# Acid-sensing ion channel 4 (ASIC4) in Homo sapiens

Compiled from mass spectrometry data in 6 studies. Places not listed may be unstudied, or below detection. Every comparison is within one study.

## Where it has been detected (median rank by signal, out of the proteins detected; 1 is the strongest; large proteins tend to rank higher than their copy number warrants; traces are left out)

induced neurons: rank 3900 of 7600 (1 study)
iPSC-derived neurons: rank 3900 of 6900 (3 studies, 2400 to 5500)
iPSC-derived neural cells: rank 4600 of 8300 (1 study)
iPSC-derived dopaminergic neurons: rank 5800 of 8800 (1 study)

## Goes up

human iPSC-derived cells carrying doxycycline-inducible NGN2, cultured feeder-free; day 7 of neuronal induction vs undifferentiated iPSCs: quantified only in Day 7 neurons (n=3)
human iPSC-derived cells carrying doxycycline-inducible NGN2, cultured feeder-free; day 14 of neuronal induction vs undifferentiated iPSCs: quantified only in Day 14 neurons (n=3)
human KOLF2.1J iPSCs differentiated into neurons in culture; day 7 of neuronal differentiation vs undifferentiated iPSCs: quantified only in day 7 (n=5)
human KOLF2.1J iPSCs differentiated into neurons in culture; day 10 of neuronal differentiation vs undifferentiated iPSCs: quantified only in day 10 (n=5)
human KOLF2.1J iPSCs differentiated into neurons in culture; day 14 of neuronal differentiation vs undifferentiated iPSCs: quantified only in day 14 (n=5)
human KOLF2.1J iPSCs differentiated into neurons in culture; day 21 of neuronal differentiation vs undifferentiated iPSCs: quantified only in day 21 (n=5)
human KOLF2.1J iPSCs differentiated into neurons in culture; day 28 of neuronal differentiation vs undifferentiated iPSCs: quantified only in day 28 (n=5)